## VIT_02s0025g03280, Puromycin-sensitive aminopeptidase in Vitis vinifera [D7TVX5]

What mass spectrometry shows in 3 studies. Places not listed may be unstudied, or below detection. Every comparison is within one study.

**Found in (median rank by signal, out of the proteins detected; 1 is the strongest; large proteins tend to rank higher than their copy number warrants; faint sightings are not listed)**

  leaf (Vitis vinifera with Grapevine red blotch virus)  #110 of 3000 (1 study)
  leaf  #120 of 2900 (1 study)
  berry skin  #85 of 1000 (1 study)
  young leaf  #170 of 2400 (1 study)
  young leaf (Vitis vinifera with Grapevine red blotch virus)  #180 of 2400 (1 study)
  berry skin (Vitis vinifera with Vitis labrusca)  #170 of 820 (1 study)
  berry skin (Vitis vinifera with Vitis berlandieri with Vitis riparia)  #200 of 1000 (1 study)
  berry mesocarp  #310 of 1400 (1 study)
  leaf petiole (Vitis vinifera with Grapevine red blotch virus)  #750 of 4000 (1 study)
  leaf petiole  #920 of 3900 (1 study)

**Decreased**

  post-veraison vs pre-veraison — berry mesocarp of Niagara Rosada grapevine — 2.5-fold (n=3)
  post-veraison vs veraison — berry mesocarp of Niagara Rosada grapevine — 1.8-fold (n=3)